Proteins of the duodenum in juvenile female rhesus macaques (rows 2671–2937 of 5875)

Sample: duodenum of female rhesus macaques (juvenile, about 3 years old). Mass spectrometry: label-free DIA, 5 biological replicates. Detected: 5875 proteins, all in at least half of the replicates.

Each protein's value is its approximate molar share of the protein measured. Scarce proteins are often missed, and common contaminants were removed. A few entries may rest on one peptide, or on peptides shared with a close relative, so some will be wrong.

{"Id": "FRG1", "Description": "Protein FRG1", "Share (ppm)": 18}
{"Id": "SNX18", "Description": "Sorting nexin 18", "Share (ppm)": 18}
{"Id": "A0A1D5RAN0", "Description": "", "Share (ppm)": 18}
{"Id": "F6S2N2", "Description": "", "Share (ppm)": 18}
{"Id": "PDXP", "Description": "Chronophin", "Share (ppm)": 18}
{"Id": "A0A1D5QH53", "Description": "", "Share (ppm)": 18}
{"Id": "EGK_12114", "Description": "VWFA domain-containing protein", "Share (ppm)": 18}
{"Id": "F7GRE0", "Description": "", "Share (ppm)": 18}
{"Id": "F6TG20", "Description": "", "Share (ppm)": 18}
{"Id": "A0A1D5R3G9", "Description": "", "Share (ppm)": 18}
{"Id": "EGK_03707", "Description": "UPF0160 protein MYG1, mitochondrial", "Share (ppm)": 18}
{"Id": "ABI2", "Description": "Abl interactor 2", "Share (ppm)": 18}
{"Id": "ANKFY1", "Description": "Rabankyrin-5", "Share (ppm)": 18}
{"Id": "COQ8A", "Description": "Atypical kinase COQ8A, mitochondrial", "Share (ppm)": 18}
{"Id": "ERGIC2", "Description": "Endoplasmic reticulum-Golgi intermediate compartment protein", "Share (ppm)": 18}
{"Id": "NHLRC2", "Description": "NHL repeat containing 2", "Share (ppm)": 18}
{"Id": "SCRN1", "Description": "Secernin-1 isoform a", "Share (ppm)": 18}
{"Id": "A0A1D5R208", "Description": "", "Share (ppm)": 18}
{"Id": "EGK_17842", "Description": "Protein unc-45 homolog A", "Share (ppm)": 18}
{"Id": "EGK_06231", "Description": "182 kDa tankyrase-1-binding protein", "Share (ppm)": 18}
{"Id": "A0A1D5Q3S8", "Description": "", "Share (ppm)": 18}
{"Id": "H9FRU4", "Description": "", "Share (ppm)": 18}
{"Id": "MRPL46", "Description": "Large ribosomal subunit protein mL46", "Share (ppm)": 18}
{"Id": "EGK_16592", "Description": "Beta-1,3-galactosyl-O-glycosyl-glycoprotein beta-1,6-N-acetylglucosaminyltransferase 4", "Share (ppm)": 18}
{"Id": "C14H11orf68", "Description": "Basophilic leukemia-expressed protein Bles03", "Share (ppm)": 18}
{"Id": "UBE2R2", "Description": "E2 ubiquitin-conjugating enzyme", "Share (ppm)": 18}
{"Id": "TRIM21", "Description": "E3 ubiquitin-protein ligase TRIM21", "Share (ppm)": 18}
{"Id": "NUP205", "Description": "Nucleoporin 205", "Share (ppm)": 18}
{"Id": "RABIF", "Description": "Guanine nucleotide exchange factor MSS4", "Share (ppm)": 18}
{"Id": "CGN", "Description": "Cingulin", "Share (ppm)": 18}
{"Id": "VILL", "Description": "Villin like", "Share (ppm)": 18}
{"Id": "DGKA", "Description": "Diacylglycerol kinase", "Share (ppm)": 18}
{"Id": "A0A1D5QCP1", "Description": "", "Share (ppm)": 18}
{"Id": "ND4", "Description": "NADH-ubiquinone oxidoreductase chain 4", "Share (ppm)": 18}
{"Id": "GHITM", "Description": "Growth hormone-inducible transmembrane protein", "Share (ppm)": 18}
{"Id": "TIMM22", "Description": "Mitochondrial import inner membrane translocase subunit TIM22", "Share (ppm)": 18}
{"Id": "MTHFD2", "Description": "Tetrahydrofolate dehydrogenase/cyclohydrolase NAD(P)-binding domain-containing protein", "Share (ppm)": 18}
{"Id": "TBC1D15", "Description": "TBC1 domain family member 15", "Share (ppm)": 18}
{"Id": "F6YVR2", "Description": "Myosin XVB", "Share (ppm)": 18}
{"Id": "PPL", "Description": "Periplakin", "Share (ppm)": 18}
{"Id": "SYK", "Description": "Tyrosine-protein kinase", "Share (ppm)": 18}
{"Id": "APAF1", "Description": "Apoptotic protease-activating factor 1", "Share (ppm)": 18}
{"Id": "KDM1A", "Description": "Lysine-specific histone demethylase", "Share (ppm)": 18}
{"Id": "ARHGAP17", "Description": "Rho GTPase-activating protein 17", "Share (ppm)": 18}
{"Id": "GIPC3", "Description": "GIPC PDZ domain containing family member 3", "Share (ppm)": 18}
{"Id": "MEAF6", "Description": "Chromatin modification-related protein MEAF6", "Share (ppm)": 18}
{"Id": "MAP2K2", "Description": "Dual specificity mitogen-activated protein kinase kinase 2", "Share (ppm)": 18}
{"Id": "DCAF7", "Description": "DDB1- and CUL4-associated factor 7", "Share (ppm)": 18}
{"Id": "F6UMF9", "Description": "", "Share (ppm)": 18}
{"Id": "ADO", "Description": "2-aminoethanethiol dioxygenase", "Share (ppm)": 18}
{"Id": "RGN", "Description": "Regucalcin", "Share (ppm)": 18}
{"Id": "APOE", "Description": "Apolipoprotein E", "Share (ppm)": 18}
{"Id": "F6SEH5", "Description": "", "Share (ppm)": 18}
{"Id": "PHYHD1", "Description": "Phytanoyl-CoA dioxygenase domain-containing protein 1", "Share (ppm)": 18}
{"Id": "GPS1", "Description": "COP9 signalosome complex subunit 1", "Share (ppm)": 18}
{"Id": "GADD45GIP1", "Description": "Large ribosomal subunit protein mL64", "Share (ppm)": 18}
{"Id": "CBFB", "Description": "Core-binding factor subunit beta", "Share (ppm)": 18}
{"Id": "GRK2", "Description": "G protein-coupled receptor kinase", "Share (ppm)": 18}
{"Id": "PDK3", "Description": "Protein-serine/threonine kinase", "Share (ppm)": 18}
{"Id": "FAM98B", "Description": "Family with sequence similarity 98 member B", "Share (ppm)": 18}
{"Id": "BRK1", "Description": "Protein BRICK1", "Share (ppm)": 18}
{"Id": "NEK9", "Description": "Serine/threonine-protein kinase Nek9", "Share (ppm)": 18}
{"Id": "PPP1R1B", "Description": "Protein phosphatase 1 regulatory subunit 1B", "Share (ppm)": 18}
{"Id": "H9FWY4", "Description": "", "Share (ppm)": 18}
{"Id": "TOLLIP", "Description": "Toll-interacting protein", "Share (ppm)": 18}
{"Id": "PAWR", "Description": "Pro-apoptotic WT1 regulator", "Share (ppm)": 18}
{"Id": "PTGS1", "Description": "Prostaglandin-endoperoxide synthase 1", "Share (ppm)": 18}
{"Id": "Mamu-DQA1", "Description": "MHC class II protein", "Share (ppm)": 18}
{"Id": "ARHGEF7", "Description": "Rho guanine nucleotide exchange factor 7", "Share (ppm)": 18}
{"Id": "SDF4", "Description": "45 kDa calcium-binding protein", "Share (ppm)": 18}
{"Id": "ARRB1", "Description": "Beta-arrestin-1", "Share (ppm)": 17}
{"Id": "NEU1", "Description": "Sialidase-1", "Share (ppm)": 17}
{"Id": "EGK_11856", "Description": "Methylcrotonoyl-CoA carboxylase subunit alpha, mitochondrial", "Share (ppm)": 17}
{"Id": "RAB25", "Description": "Ras-related protein Rab-25", "Share (ppm)": 17}
{"Id": "SUN2", "Description": "SUN domain-containing protein 2 isoform b", "Share (ppm)": 17}
{"Id": "COPS3", "Description": "COP9 signalosome complex subunit 3", "Share (ppm)": 17}
{"Id": "MAGED2", "Description": "MAGE family member D2", "Share (ppm)": 17}
{"Id": "A0A1D5RCC5", "Description": "", "Share (ppm)": 17}
{"Id": "MCEE", "Description": "Methylmalonyl-CoA epimerase, mitochondrial", "Share (ppm)": 17}
{"Id": "COMMD3", "Description": "COMM domain-containing protein 3", "Share (ppm)": 17}
{"Id": "STARD10", "Description": "StAR related lipid transfer domain containing 10", "Share (ppm)": 17}
{"Id": "A0A1D5R3L5", "Description": "", "Share (ppm)": 17}
{"Id": "EGK_09122", "Description": "Fatty acid synthase", "Share (ppm)": 17}
{"Id": "A0A1D5QNT8", "Description": "", "Share (ppm)": 17}
{"Id": "ANO6", "Description": "Anoctamin", "Share (ppm)": 17}
{"Id": "EMC1", "Description": "ER membrane protein complex subunit 1", "Share (ppm)": 17}
{"Id": "DNAJC19", "Description": "Mitochondrial import inner membrane translocase subunit TIM14", "Share (ppm)": 17}
{"Id": "CSPG4", "Description": "Chondroitin sulfate proteoglycan 4", "Share (ppm)": 17}
{"Id": "SLC44A2", "Description": "Choline transporter-like protein", "Share (ppm)": 17}
{"Id": "TMX2", "Description": "Thioredoxin-related transmembrane protein 2", "Share (ppm)": 17}
{"Id": "GBE1", "Description": "1,4-alpha-glucan-branching enzyme", "Share (ppm)": 17}
{"Id": "PATJ", "Description": "InaD-like protein", "Share (ppm)": 17}
{"Id": "LOC716161", "Description": "Protein SCO2 homolog, mitochondrial", "Share (ppm)": 17}
{"Id": "A0A1D5R216", "Description": "", "Share (ppm)": 17}
{"Id": "IGF2R", "Description": "Cation-independent mannose-6-phosphate receptor", "Share (ppm)": 17}
{"Id": "SLC39A14", "Description": "Metal cation symporter ZIP14", "Share (ppm)": 17}
{"Id": "A0A1D5QBE1", "Description": "", "Share (ppm)": 17}
{"Id": "MRPS9", "Description": "Small ribosomal subunit protein uS9m", "Share (ppm)": 17}
{"Id": "TNIK", "Description": "non-specific serine/threonine protein kinase", "Share (ppm)": 17}
{"Id": "CGREF1", "Description": "Cell growth regulator with EF-hand domain 1", "Share (ppm)": 17}
{"Id": "A0A1D5QC65", "Description": "", "Share (ppm)": 17}
{"Id": "LOC717946", "Description": "U8 snoRNA-decapping enzyme", "Share (ppm)": 17}
{"Id": "SPTLC1", "Description": "Serine palmitoyltransferase 1", "Share (ppm)": 17}
{"Id": "NUDT9", "Description": "ADP-ribose pyrophosphatase, mitochondrial", "Share (ppm)": 17}
{"Id": "RCN2", "Description": "Reticulocalbin-3", "Share (ppm)": 17}
{"Id": "PFKFB2", "Description": "6-phosphofructo-2-kinase/fructose-2,6-bisphosphatase 2", "Share (ppm)": 17}
{"Id": "A0A1D5QGY9", "Description": "", "Share (ppm)": 17}
{"Id": "ANK2", "Description": "Ankyrin 2", "Share (ppm)": 17}
{"Id": "DST", "Description": "Dystonin", "Share (ppm)": 17}
{"Id": "CTSA", "Description": "Carboxypeptidase", "Share (ppm)": 17}
{"Id": "XPO4", "Description": "Exportin-4", "Share (ppm)": 17}
{"Id": "NT5DC1", "Description": "5'-nucleotidase domain-containing protein 1", "Share (ppm)": 17}
{"Id": "CA14", "Description": "carbonic anhydrase", "Share (ppm)": 17}
{"Id": "F7HUF4", "Description": "", "Share (ppm)": 17}
{"Id": "A0A0H4LJN0", "Description": "Immunglobulin light chain variable region", "Share (ppm)": 17}
{"Id": "EGK_13366", "Description": "Enteropeptidase", "Share (ppm)": 17}
{"Id": "GPM6B", "Description": "Glycoprotein M6B", "Share (ppm)": 17}
{"Id": "ROCK2", "Description": "Rho-associated protein kinase", "Share (ppm)": 17}
{"Id": "EGK_00246", "Description": "UBA domain-containing protein", "Share (ppm)": 17}
{"Id": "TRAPPC1", "Description": "Potassium voltage-gated channel subfamily A regulatory beta subunit 3", "Share (ppm)": 17}
{"Id": "EVL", "Description": "Ena/VASP-like protein", "Share (ppm)": 17}
{"Id": "MAP2K3", "Description": "mitogen-activated protein kinase kinase", "Share (ppm)": 17}
{"Id": "PRCP", "Description": "Lysosomal Pro-X carboxypeptidase", "Share (ppm)": 17}
{"Id": "RBM10", "Description": "RNA binding motif protein 10", "Share (ppm)": 17}
{"Id": "RFC2", "Description": "Replication factor C subunit 2", "Share (ppm)": 17}
{"Id": "LTBP4", "Description": "Latent-transforming growth factor beta-binding protein 4", "Share (ppm)": 17}
{"Id": "GLA", "Description": "Alpha-galactosidase", "Share (ppm)": 17}
{"Id": "PLOD3", "Description": "procollagen-lysine 5-dioxygenase", "Share (ppm)": 17}
{"Id": "HLA-DMB", "Description": "HLA class II histocompatibility antigen, DM beta chain", "Share (ppm)": 17}
{"Id": "CUL3", "Description": "Cullin-3", "Share (ppm)": 17}
{"Id": "UBA6", "Description": "Ubiquitin-like modifier-activating enzyme 6", "Share (ppm)": 17}
{"Id": "ORMDL1", "Description": "ORM1-like protein", "Share (ppm)": 17}
{"Id": "NFYB", "Description": "Nuclear transcription factor Y subunit beta", "Share (ppm)": 17}
{"Id": "VCAN", "Description": "Versican core protein", "Share (ppm)": 17}
{"Id": "F7FG46", "Description": "Thioredoxin domain-containing protein 12", "Share (ppm)": 17}
{"Id": "A0A1D5QWD2", "Description": "", "Share (ppm)": 17}
{"Id": "CAPN5", "Description": "Calpain-5", "Share (ppm)": 17}
{"Id": "COA1", "Description": "Cytochrome c oxidase assembly factor 1", "Share (ppm)": 17}
{"Id": "A0A1D5RDG2", "Description": "", "Share (ppm)": 17}
{"Id": "CD38", "Description": "ADP-ribosyl cyclase/cyclic ADP-ribose hydrolase 1", "Share (ppm)": 17}
{"Id": "UROD", "Description": "Uroporphyrinogen decarboxylase", "Share (ppm)": 17}
{"Id": "HAT1", "Description": "Histone acetyltransferase type B catalytic subunit", "Share (ppm)": 17}
{"Id": "F7ALB7", "Description": "", "Share (ppm)": 17}
{"Id": "H9FPF5", "Description": "", "Share (ppm)": 17}
{"Id": "RAP2B", "Description": "Ras-related protein Rap-2", "Share (ppm)": 17}
{"Id": "INPP5D", "Description": "phosphatidylinositol-3,4,5-trisphosphate 5-phosphatase", "Share (ppm)": 17}
{"Id": "A0A1D5RJM4", "Description": "", "Share (ppm)": 17}
{"Id": "MYH10", "Description": "Myosin-10", "Share (ppm)": 17}
{"Id": "SNW1", "Description": "SNW domain-containing protein 1", "Share (ppm)": 17}
{"Id": "HS1BP3", "Description": "HCLS1-binding protein 3", "Share (ppm)": 17}
{"Id": "A0A1D5Q847", "Description": "", "Share (ppm)": 17}
{"Id": "H9H4U1", "Description": "Ig-like domain-containing protein", "Share (ppm)": 17}
{"Id": "EGK_07118", "Description": "Thymocyte nuclear protein 1", "Share (ppm)": 17}
{"Id": "PBDC1", "Description": "Polysaccharide biosynthesis domain containing 1", "Share (ppm)": 17}
{"Id": "PEX19", "Description": "Peroxisomal biogenesis factor 19", "Share (ppm)": 17}
{"Id": "A0A1D5QEX4", "Description": "", "Share (ppm)": 17}
{"Id": "C1QC", "Description": "Complement C1q C chain", "Share (ppm)": 17}
{"Id": "DBN1", "Description": "Drebrin", "Share (ppm)": 17}
{"Id": "TIMM23", "Description": "Mitochondrial import inner membrane translocase subunit TIM23", "Share (ppm)": 17}
{"Id": "CPQ", "Description": "Carboxypeptidase Q", "Share (ppm)": 17}
{"Id": "CUL4A", "Description": "Cullin-4A", "Share (ppm)": 17}
{"Id": "F7GZB2", "Description": "", "Share (ppm)": 17}
{"Id": "A0A1D5R7A2", "Description": "", "Share (ppm)": 16}
{"Id": "A0A1D5RED0", "Description": "", "Share (ppm)": 16}
{"Id": "AP3S1", "Description": "AP-3 complex subunit sigma-1", "Share (ppm)": 16}
{"Id": "CSTF3", "Description": "Cleavage stimulation factor subunit 3", "Share (ppm)": 16}
{"Id": "ARPIN", "Description": "Arpin", "Share (ppm)": 16}
{"Id": "EGK_20209", "Description": "L-fucose mutarotase", "Share (ppm)": 16}
{"Id": "CSNK1A1", "Description": "Casein kinase I isoform alpha", "Share (ppm)": 16}
{"Id": "ABLIM1", "Description": "Actin binding LIM protein 1", "Share (ppm)": 16}
{"Id": "MPZ", "Description": "Myelin protein P0", "Share (ppm)": 16}
{"Id": "MRPS26", "Description": "Small ribosomal subunit protein mS26", "Share (ppm)": 16}
{"Id": "ATG3", "Description": "Ubiquitin-like-conjugating enzyme ATG3", "Share (ppm)": 16}
{"Id": "FRK", "Description": "Tyrosine-protein kinase", "Share (ppm)": 16}
{"Id": "EGK_18377", "Description": "Iron-sulfur cluster assembly 2 homolog, mitochondrial", "Share (ppm)": 16}
{"Id": "MAP2K6", "Description": "mitogen-activated protein kinase kinase", "Share (ppm)": 16}
{"Id": "CRELD1", "Description": "protein disulfide-isomerase", "Share (ppm)": 16}
{"Id": "CPD", "Description": "Carboxypeptidase D", "Share (ppm)": 16}
{"Id": "THUMPD1", "Description": "THUMP domain-containing protein 1", "Share (ppm)": 16}
{"Id": "HID1", "Description": "HID1 domain containing", "Share (ppm)": 16}
{"Id": "A0A1D5QW71", "Description": "", "Share (ppm)": 16}
{"Id": "USP34", "Description": "Ubiquitin carboxyl-terminal hydrolase 34", "Share (ppm)": 16}
{"Id": "A0A1D5R483", "Description": "", "Share (ppm)": 16}
{"Id": "BCAT2", "Description": "Branched-chain-amino-acid aminotransferase", "Share (ppm)": 16}
{"Id": "EGK_08981", "Description": "Lethal giant larvae homologue 2 domain-containing protein", "Share (ppm)": 16}
{"Id": "A0A1D5Q209", "Description": "", "Share (ppm)": 16}
{"Id": "A0A1D5QSX5", "Description": "", "Share (ppm)": 16}
{"Id": "ARFGAP2", "Description": "ADP-ribosylation factor GTPase-activating protein 2", "Share (ppm)": 16}
{"Id": "PTGFRN", "Description": "Prostaglandin F2 receptor negative regulator", "Share (ppm)": 16}
{"Id": "MRGPRF", "Description": "Mas-related G-protein coupled receptor member F", "Share (ppm)": 16}
{"Id": "A0A1D5QI80", "Description": "", "Share (ppm)": 16}
{"Id": "EGK_15245", "Description": "Nesprin-1", "Share (ppm)": 16}
{"Id": "ACBD3", "Description": "Golgi resident protein GCP60", "Share (ppm)": 16}
{"Id": "DBT", "Description": "Dihydrolipoamide acetyltransferase component of pyruvate dehydrogenase complex", "Share (ppm)": 16}
{"Id": "C16H17orf49", "Description": "BPTF-associated chromatin complex component 1", "Share (ppm)": 16}
{"Id": "LOC100429346", "Description": "Tubulin gamma chain", "Share (ppm)": 16}
{"Id": "TBCD", "Description": "Tubulin-specific chaperone D", "Share (ppm)": 16}
{"Id": "CLYBL", "Description": "Citramalyl-CoA lyase, mitochondrial", "Share (ppm)": 16}
{"Id": "ACACB", "Description": "acetyl-CoA carboxylase", "Share (ppm)": 16}
{"Id": "PNKP", "Description": "Bifunctional polynucleotide phosphatase/kinase", "Share (ppm)": 16}
{"Id": "PPP4C", "Description": "Serine/threonine-protein phosphatase", "Share (ppm)": 16}
{"Id": "TRIM14", "Description": "RING-type E3 ubiquitin transferase", "Share (ppm)": 16}
{"Id": "TMT1B", "Description": "Methyltransferase-like protein 7B", "Share (ppm)": 16}
{"Id": "EGK_02392", "Description": "Junctophilin-2", "Share (ppm)": 16}
{"Id": "CIAO1", "Description": "Probable cytosolic iron-sulfur protein assembly protein CIAO1", "Share (ppm)": 16}
{"Id": "MRPS15", "Description": "Small ribosomal subunit protein uS15m", "Share (ppm)": 16}
{"Id": "A0A1D5RJ26", "Description": "", "Share (ppm)": 16}
{"Id": "PEX11B", "Description": "Peroxisomal biosis factor 11 beta", "Share (ppm)": 16}
{"Id": "NDUFA1", "Description": "NADH dehydrogenase [ubiquinone] 1 alpha subcomplex subunit 1", "Share (ppm)": 16}
{"Id": "A0A1D5RAA7", "Description": "", "Share (ppm)": 16}
{"Id": "GLT8D1", "Description": "Glycosyltransferase 8 domain-containing protein 1", "Share (ppm)": 16}
{"Id": "JAGN1", "Description": "Protein jagunal homolog 1", "Share (ppm)": 16}
{"Id": "WARS2", "Description": "Tryptophan--tRNA ligase, mitochondrial", "Share (ppm)": 16}
{"Id": "A0A1D5QLD7", "Description": "", "Share (ppm)": 16}
{"Id": "A0A1D5QF84", "Description": "", "Share (ppm)": 16}
{"Id": "RBM26", "Description": "RNA-binding protein 26", "Share (ppm)": 16}
{"Id": "EGK_01587", "Description": "Serine/threonine-protein kinase MRCK alpha", "Share (ppm)": 16}
{"Id": "SPARCL1", "Description": "SPARC-like protein 1", "Share (ppm)": 16}
{"Id": "USP15", "Description": "Ubiquitin carboxyl-terminal hydrolase", "Share (ppm)": 16}
{"Id": "MRPL44", "Description": "Large ribosomal subunit protein mL44", "Share (ppm)": 16}
{"Id": "EIF2B1", "Description": "Translation initiation factor eIF2B subunit alpha", "Share (ppm)": 16}
{"Id": "UBAC2", "Description": "Ubiquitin-associated domain-containing protein 2", "Share (ppm)": 16}
{"Id": "GCDH", "Description": "Glutaryl-CoA dehydrogenase, mitochondrial", "Share (ppm)": 16}
{"Id": "GNB4", "Description": "G protein subunit beta 4", "Share (ppm)": 16}
{"Id": "ADCY5", "Description": "Adenylate cyclase type 5", "Share (ppm)": 16}
{"Id": "FAM82A2", "Description": "Regulator of microtubule dynamics protein 3", "Share (ppm)": 16}
{"Id": "NUBP2", "Description": "NUBP iron-sulfur cluster assembly factor 2, cytosolic", "Share (ppm)": 16}
{"Id": "A0A1D5RHY7", "Description": "", "Share (ppm)": 16}
{"Id": "DNAJC9", "Description": "DnaJ homolog subfamily C member 9", "Share (ppm)": 16}
{"Id": "ASF1A", "Description": "Anti-silencing function 1A histone chaperone", "Share (ppm)": 16}
{"Id": "ARGLU1", "Description": "Arginine and glutamate rich 1", "Share (ppm)": 16}
{"Id": "RNMTL1", "Description": "RNA methyltransferase-like protein 1", "Share (ppm)": 16}
{"Id": "IGFBP4", "Description": "Insulin-like growth factor-binding protein 4", "Share (ppm)": 16}
{"Id": "ME3", "Description": "Malic enzyme", "Share (ppm)": 16}
{"Id": "FNBP1L", "Description": "Protein Dr1", "Share (ppm)": 16}
{"Id": "COPS7A", "Description": "COP9 signalosome complex subunit 7a", "Share (ppm)": 16}
{"Id": "COMMD8", "Description": "COMM domain containing 8", "Share (ppm)": 16}
{"Id": "F7DZI0", "Description": "", "Share (ppm)": 16}
{"Id": "RNF114", "Description": "E3 ubiquitin-protein ligase RNF114", "Share (ppm)": 16}
{"Id": "A0A1D5Q8E6", "Description": "", "Share (ppm)": 16}
{"Id": "DARS2", "Description": "Aspartate--tRNA ligase, mitochondrial", "Share (ppm)": 16}
{"Id": "RPA2", "Description": "Replication protein A 32 kDa subunit", "Share (ppm)": 16}
{"Id": "Mamu-A2", "Description": "MHC class I antigen", "Share (ppm)": 16}
{"Id": "MRPS25", "Description": "Small ribosomal subunit protein mS25", "Share (ppm)": 16}
{"Id": "GGT5", "Description": "Glutathione hydrolase 5 proenzyme", "Share (ppm)": 16}
{"Id": "VWF", "Description": "von Willebrand factor", "Share (ppm)": 16}
{"Id": "EGK_11301", "Description": "N-alpha-acetyltransferase 50", "Share (ppm)": 16}
{"Id": "MRPL28", "Description": "Large ribosomal subunit protein bL28m", "Share (ppm)": 16}
{"Id": "EXOSC4", "Description": "Exosome complex component RRP41", "Share (ppm)": 16}
{"Id": "NRF1", "Description": "Nuclear respiratory factor 1", "Share (ppm)": 16}
{"Id": "LHPP", "Description": "Phospholysine phosphohistidine inorganic pyrophosphate phosphatase", "Share (ppm)": 16}
{"Id": "SERPINC1", "Description": "Antithrombin-III", "Share (ppm)": 16}
{"Id": "NGLY1", "Description": "Peptide-N(4)-(N-acetyl-beta-glucosaminyl)asparagine amidase", "Share (ppm)": 16}
{"Id": "MAMDC2", "Description": "MAM domain-containing protein 2", "Share (ppm)": 16}
{"Id": "PFDN1", "Description": "Prefoldin subunit 1", "Share (ppm)": 16}
{"Id": "MB21D2", "Description": "Nucleotidyltransferase MB21D2", "Share (ppm)": 16}
{"Id": "ABHD10", "Description": "Palmitoyl-protein thioesterase ABHD10, mitochondrial", "Share (ppm)": 16}
{"Id": "PRKCD", "Description": "Protein kinase C delta type", "Share (ppm)": 16}
{"Id": "A1CF", "Description": "APOBEC1 complementation factor", "Share (ppm)": 16}
{"Id": "VIP", "Description": "VIP peptides isoform 1 preproprotein", "Share (ppm)": 16}
{"Id": "DRG1", "Description": "Developmentally-regulated GTP-binding protein 1", "Share (ppm)": 16}
{"Id": "F7FC03", "Description": "", "Share (ppm)": 16}
{"Id": "A0A1D5RGM3", "Description": "", "Share (ppm)": 16}
{"Id": "GNPNAT1", "Description": "Glucosamine 6-phosphate N-acetyltransferase", "Share (ppm)": 16}
{"Id": "TTC1", "Description": "Tetratricopeptide repeat protein 1", "Share (ppm)": 16}
{"Id": "PLXNB2", "Description": "Plexin-B2", "Share (ppm)": 16}
{"Id": "F6WLR7", "Description": "", "Share (ppm)": 16}